**Homo sapiens Beta-sarcoglycan (SGCB) [Q16585]**

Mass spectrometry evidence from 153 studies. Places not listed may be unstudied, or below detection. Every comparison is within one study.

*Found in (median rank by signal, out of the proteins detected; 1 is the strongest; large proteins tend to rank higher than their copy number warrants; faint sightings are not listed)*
  muscle-tendon tissue  no. 330 of 3000 (1 study)
  interventricular septum  no. 480 of 5400 (1 study)
  right atrial appendage  no. 440 of 3900 (1 study)
  right ventricle myocardium  no. 360 of 2600 (1 study)
  heart  no. 570 of 4200 (3 studies, 490 to 570)
  left ventricle  no. 640 of 5000 (5 studies, 450 to 1100)
  right atrium  no. 740 of 5200 (2 studies, 670 to 820)
  left atrium  no. 750 of 5300 (1 study)
  thoracic aorta  no. 900 of 6800 (1 study)
  left atrial appendage  no. 570 of 2200 (1 study)
  type 2 skeletal muscle fibers  no. 560 of 1900 (1 study)
  heart left ventricle  no. 740 of 3100 (5 studies, 570 to 1400)
  myocardium  no. 780 of 2800 (1 study)
  occipital artery  no. 960 of 4200 (1 study)
  skeletal muscle  no. 760 of 2100 (17 studies, middle half 540 to 900)
  left ventricle myocardium  no. 910 of 2700 (2 studies, 310 to 1500)
  skeletal muscle fibers  no. 840 of 2200 (7 studies, 710 to 1200)
  synovial membrane  no. 1600 of 7000 (1 study)
  type 1 skeletal muscle fibers  no. 860 of 1900 (1 study)
  temporal artery  no. 1300 of 4200 (1 study)
  mitral valve  no. 1100 of 3000 (1 study)
  HFFF2 cells  no. 1700 of 6700 (1 study)
  iris  no. 1200 of 2800 (1 study)
  synovial fibroblasts  no. 1800 of 6000 (1 study)
  femoral artery  no. 1400 of 3600 (1 study)
  infrarenal aorta  no. 1200 of 2300 (1 study)
  dermal fibroblasts  no. 1900 of 5700 (7 studies, 620 to 2400)
  skin fibroblasts  no. 1700 of 4500 (6 studies, 1100 to 2300)
  articular chondrocytes  no. 2100 of 7200 (1 study)
  soleus muscle  no. 1700 of 4700 (2 studies, 980 to 2500)
  carotid atherosclerotic plaque  no. 1400 of 3000 (2 studies, 1000 to 1800)
  HFFF-TERT fibroblasts (Homo sapiens with Human betaherpesvirus 5)  no. 2100 of 6200 (1 study)
  fibroblasts  no. 2200 of 6800 (5 studies, 1100 to 3900)
  pancreatic tumor  no. 2500 of 7600 (1 study)
  lung  no. 1900 of 4600 (2 studies, 1700 to 2100)
  anus  no. 1500 of 2600 (1 study)
  skin  no. 2100 of 5300 (2 studies, 1900 to 2300)
  fibroblasts (Homo sapiens with Human betaherpesvirus 5)  no. 2400 of 6900 (1 study)
  bone marrow mesenchymal stromal cells  no. 2200 of 4800 (2 studies, 2200 to 2300)
  subcutaneous adipose tissue  no. 2100 of 3900 (3 studies, 1500 to 2200)
  honeycomb cyst airway  no. 2000 of 3500 (1 study)
  myotubes  no. 2100 of 3700 (2 studies, 1300 to 2800)
  bile duct  no. 2400 of 4600 (1 study)
  aortic valve  no. 2200 of 3800 (1 study)
  cultured adipocytes  no. 2700 of 6000 (1 study)
  midbrain organoids  no. 2900 of 6300 (1 study)
  dental pulp stem cells  no. 2400 of 4400 (1 study)
  urinary bladder  no. 2600 of 4600 (1 study)
  meibomian gland carcinoma cells  no. 2400 of 3800 (1 study)
  HFFF-TERT fibroblasts (Homo sapiens with human cytomegalovirus)  no. 3300 of 7300 (1 study)
  MRC-5 cells (Homo sapiens with Simian adenovirus Y25 with Severe acute respiratory syndrome coronavirus 2)  no. 3200 of 5900 (1 study)
  MRC-5 cells  no. 3200 of 5900 (1 study)
  mesangial cells  no. 3500 of 6800 (1 study)
  HFF-1 cells  no. 3100 of 5400 (1 study)
  retinal pigment epithelium  no. 3700 of 7100 (1 study)
  fibroblasts (Homo sapiens with Murine respirovirus)  no. 3800 of 7300 (1 study)
  gingival fibroblasts (Homo sapiens with Human alphaherpesvirus 1)  no. 3300 of 5200 (1 study)
  hepatic stellate cells  no. 3700 of 6400 (1 study)
  liver  no. 3800 of 6600 (4 studies, 2500 to 4900)
  astrocytes (Homo sapiens with Human immunodeficiency virus 1 with Severe acute respiratory syndrome coronavirus 2)  no. 3600 of 5600 (1 study)
  osteoblasts  no. 4100 of 7100 (1 study)
  astrocytes (Homo sapiens with Severe acute respiratory syndrome coronavirus 2)  no. 3800 of 5600 (1 study)
  astrocytes  no. 3800 of 5600 (1 study)
  iPSC-derived astrocytes (Homo sapiens with JC polyomavirus)  no. 4400 of 7600 (1 study)
  foreskin fibroblasts  no. 4900 of 9000 (1 study)
  bone marrow mesenchymal stem cells  no. 4400 of 7100 (1 study)
  SH-SY5Y cells  no. 4800 of 8400 (1 study)
  liver metastasis  no. 4500 of 7000 (1 study)
  iPSC-derived astrocytes  no. 4400 of 6800 (2 studies, 4200 to 4600)
  SK-MEL-28 cells  no. 5600 of 11000 (1 study)
  colorectal tumor  no. 5400 of 10000 (1 study)
  prefrontal cortex  no. 5100 of 8500 (1 study)
  osteosarcoma cells  no. 4700 of 7100 (1 study)
  ovarian tumor  no. 5300 of 8900 (1 study)
  mesenchymal stem cells  no. 4600 of 6800 (1 study)
  IMR-90 cells  no. 5200 of 8100 (1 study)
  iPSC-derived retinal pigment epithelium  no. 5100 of 7600 (1 study)
  ARPE-19 cells  no. 5500 of 8300 (1 study)
  D283 Med cells  no. 6000 of 9600 (1 study)
  embryoid bodies  no. 6000 of 9000 (1 study)
  embryonic stem cells  no. 6000 of 9000 (1 study)

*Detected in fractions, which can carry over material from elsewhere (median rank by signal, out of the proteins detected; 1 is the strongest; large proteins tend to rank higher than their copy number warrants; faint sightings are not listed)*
  foreskin fibroblasts, nucleus  no. 480 of 4500 (1 study)
  A549 cells, early endosomes (Homo sapiens with Influenza A virus)  no. 2100 of 7400 (1 study)

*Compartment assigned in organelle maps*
  plasma membrane  HFFF2 cells, fibroblasts, SGBS preadipocytes
  endoplasmic reticulum (UniProt gives cell membrane and sarcolemma)  HEK293 cells

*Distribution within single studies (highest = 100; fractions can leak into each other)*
  central nervous system cancer cell lines 100, skin cancer cell lines 69, bone cancer cell lines 50, soft tissue cancer cell lines 46, down to esophagus cancer cell lines 16
  BT-549 cells 100, HCC1569 cells 74, HCC1187 cells 71, MCF7 cells 45, down to HCC70 cells 34
  MDA-MB-157 cells 100, HCC1143 cells 62, HCC38 cells 52, SUM149PT cells 35, down to BT-20 cells 19
  foreskin fibroblasts 100, embryoid bodies 57, embryonic stem cells 54
  adipocytes 100, white adipose tissue 58, stromal vascular fraction 42

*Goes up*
  ITM2B knockdown vs control — migrasomes purified from human 786-O renal carcinoma cells — 2× (n=3)
  adipogenic differentiation (14 days) vs undifferentiated — human bone marrow-derived mesenchymal stromal cells expanded in culture — 2.2× (n=5)
  covalent PIN1 inhibitor CL71 vs DMSO — cultured human cells — 1.6× (n=2)
  chronic heat stress 39 °C for 4 days vs 37 °C, wild type — human HEK293T cells — 2.4× (n=3)
  chronic heat stress 39 °C for 4 days vs 37 °C, Hsp90α knockout — human HEK293T cells — 2.8× (n=3)
  chronic heat stress 39 °C for 4 days vs 37 °C, Hsp90β knockout — human HEK293T cells — 3.3× (n=3)
  MG132 (from 2 h after infection) vs no MG132, in vaccinia virus infection at 12 h — human HFFF-TERT fibroblasts — 1.6× (n=3)
  elesclomol with CuCl2 vs vehicle (DMSO) — human HT-1080 fibrosarcoma cells — 1.4× (n=3)
  8 uM Bortezomib (4 h) vs untreated, proliferative cells — human IMR90 lung fibroblasts — 1.9× (n=4)
  8 uM Bortezomib (4 h) vs untreated, senescent cells — human IMR90 lung fibroblasts — 2.1× (n=4)
  day 1 vs day 0 of neuronal differentiation — H9 human embryonic stem cells differentiating into induced neurons by NGN2 induction — 1.5× (n=2)
  day 6 vs day 0 of neuronal differentiation — H9 human embryonic stem cells differentiating into induced neurons by NGN2 induction — 1.4× (n=2)
  day 8 vs day 0 of neuronal differentiation — H9 human embryonic stem cells differentiating into induced neurons by NGN2 induction — 1.9× (n=2)
  day 10 vs day 0 of neuronal differentiation — H9 human embryonic stem cells differentiating into induced neurons by NGN2 induction — 2.3× (n=2)
  day 12 vs day 0 of neuronal differentiation — H9 human embryonic stem cells differentiating into induced neurons by NGN2 induction — 2.4× (n=2)
  day 14 of neuronal induction vs undifferentiated iPSCs — human iPSC-derived cells carrying doxycycline-inducible NGN2, cultured feeder-free — 1.6× (n=3)
  day 3 of neuronal differentiation vs undifferentiated iPSCs — human KOLF2.1J iPSCs differentiated into neurons in culture — 4.4× (n=5)
  day 7 of neuronal differentiation vs undifferentiated iPSCs — human KOLF2.1J iPSCs differentiated into neurons in culture — 3.4× (n=5)
  differentiation day 3 (72 h) vs proliferating myoblasts (day -1) — immortalized human KM155C25 skeletal muscle satellite cells — 1.7× (n=3)
  differentiation day 4 (96 h) vs proliferating myoblasts (day -1) — immortalized human KM155C25 skeletal muscle satellite cells — 1.9× (n=3)
  day 10 vs day 1 of differentiation, without IGF1 — primary human myotubes differentiated in culture from skeletal muscle myoblasts in serum-free medium — 2.3× (n=4)
  day 10 vs day 1 of differentiation, with IGF1 — primary human myotubes differentiated in culture from skeletal muscle myoblasts in serum-free medium — 3.1× (n=4)

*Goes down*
  influenza A virus infection (18 h) vs mock — human A549 cells — 2× (n=3)
  adrenocortical tumour vs normal adrenal tissue — adrenal gland tissue from children — 2.3× (n=32)
  triple-negative breast tumor vs matched adjacent non-tumor tissue — surgically resected breast tissue from patients with triple-negative breast cancer — 1.7× (n=9)
  rosiglitazone vs solvent control — adipocytes differentiated in culture from stromal vascular fraction cells of human subcutaneous adipose tissue — 1.8× (n=7)
  embryoid body differentiation vs undifferentiated stem cells — embryoid bodies differentiated from human HS980 embryonic stem cells vs human HS980 embryonic stem cells — 1.7× (n=3)
  5 µM FRB44 vs untreated — patient-derived GNS166 glioma stem cells cultured as adherent neural stem cell cultures — 1.8× (n=4)
  HCMV infection (48 h) vs mock, in wild-type cells — human HFF-1 foreskin fibroblasts — 1.8× (n=4)
  HCMV infection (72 h) vs mock, in wild-type cells — human HFF-1 foreskin fibroblasts — 1.7× (n=4)
  HCMV infection (72 h) vs mock, in ZAP knockout cells — human HFF-1 foreskin fibroblasts — 2.1× (n=4)
  vaccinia virus 12 h vs 18 h mock — human HFFF-TERT fibroblasts — 1.4× (n=3)
  vaccinia virus 18 h vs 18 h mock — human HFFF-TERT fibroblasts — 1.4× (n=3)
  10 mM FAC with copper vs untreated — human Huh7 hepatoma cells — 1.6× (n=4)
  induced hepatocytes vs iPSCs, both control — induced hepatocytes differentiated from human iPSCs in culture vs human induced pluripotent stem cells — quantified only in iPSC control (n=5)
  iPSC 201B7 vs parental dermal fibroblasts — human induced pluripotent stem cells 201B7 vs human dermal fibroblasts HDF1388 in culture — 28× (n=3)
  aneurysm tissue without thrombus vs control aorta — infrarenal abdominal aorta tissue from human adults — 2.6× (n=5)
  PUM2 siRNA vs non-targeting siRNA — human KGN granulosa tumor cells — 1.5× (n=3)
  HFrEF without right ventricular dysfunction vs non-failing donor hearts — left ventricular myocardium of human hearts — 1.6× (n=10)
  HFrEF with right ventricular dysfunction vs non-failing donor hearts — left ventricular myocardium of human hearts — 1.6× (n=10)
  WEHI-092 (6 h) vs DMSO — human MDA-MB-231 breast cancer cells — 1.5× (n=5)
  compound T (48 h) vs DMSO — human PC3 cells — 2.4× (n=3)
  STAU1 knockdown vs control — human RD embryonal rhabdomyosarcoma cells — 1.9× (n=3)
  12 h after enzymatic dissociation vs undissociated monolayer — human induced pluripotent stem cell-derived retinal pigment epithelium monolayers — 1.4× (n=3)
  48 h after enzymatic dissociation vs undissociated monolayer — human induced pluripotent stem cell-derived retinal pigment epithelium monolayers — 1.8× (n=3)
  HFrEF with right ventricular dysfunction vs non-failing donor hearts — right ventricular myocardium of human hearts — 1.7× (n=10)
  10 µM TBBPA vs DMSO (4 days) — in vitro differentiated human SGBS adipocytes — 1.7× (n=4)
  10 µM TBBPS vs DMSO (4 days) — in vitro differentiated human SGBS adipocytes — 1.6× (n=4)
  rosiglitazone vs DMSO (8 days) — in vitro differentiated human SGBS adipocytes — 1.7× (n=3)
  10 µM TBBPS vs DMSO (8 days) — in vitro differentiated human SGBS adipocytes — 1.9× (n=4); this study has 2 more such comparisons
  differentiation for 10 days vs undifferentiated, wild type — human SH-SY5Y neuroblastoma cells — 2.1× (n=3)

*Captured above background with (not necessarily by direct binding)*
  HA-calnexin pull-down vs HA tag alone, mock-infected — anti-HA pull-downs from human A549 cells constitutively expressing HA-tagged proteins — quantified only in CNX mock (n=4)

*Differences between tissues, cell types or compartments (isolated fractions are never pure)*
  late vs early endosomes, infected without amphotericin B — Homo sapiens A549 cells — 1.7× lower (n=3)
  primary adipocytes vs stromal vascular fraction — Homo sapiens — 2.4× higher (n=7)
  isolated cerebral vessels vs bulk cortical tissue — cortical brain tissue of healthy adult humans — 3.6× higher (n=4)
  cultured fibroblasts vs cultured keratinocytes — Homo sapiens — quantified only in fibroblasts (n=5)
  foreskin fibroblasts vs H9 embryonic stem cells — Homo sapiens — 1.9× higher (n=3)
  nuclear vs cytoplasmic fraction, mock-infected — Homo sapiens foreskin fibroblasts — 8.4× higher (n=3)
  hepatic stellate cells vs hepatocytes — Homo sapiens — quantified only in Stellate cells (n=3)
  fibroblast-like synoviocytes vs mesenchymal stromal cells — Homo sapiens — 1.6× higher (n=5)
  type 2 vs type 1 fibres, before training — Homo sapiens — 1.6× higher (n=4)

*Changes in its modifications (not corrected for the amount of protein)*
  S13 phosphorylation (Q16585): SCF (8 min) vs untreated — human skin-derived mast cells cultured from skin — 2.5× higher (n=3)
  S13 phosphorylation (Q16585): SCF (30 min) vs untreated — human skin-derived mast cells cultured from skin — 2.8× higher (n=3)
  S13 phosphorylation (Q16585): SCF (8 min) vs untreated — human skin-derived mast cells cultured from foreskin tissue — 2.5× higher (n=3)
  S13 phosphorylation (Q16585): SCF (30 min) vs untreated — human skin-derived mast cells cultured from foreskin tissue — 2.8× higher (n=3)